**Acyl-protein thioesterase 1 (B2J23.070) in Neurospora crassa**

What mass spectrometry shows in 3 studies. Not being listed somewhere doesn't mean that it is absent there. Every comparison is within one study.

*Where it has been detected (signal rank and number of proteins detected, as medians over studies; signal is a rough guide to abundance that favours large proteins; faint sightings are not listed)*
mycelium [no. 1200 of 3600 (1 study)]
conidia [no. 1200 of 3600 (1 study)]
cultured cells [no. 1500 of 3200 (2 studies, 1400 to 1600)]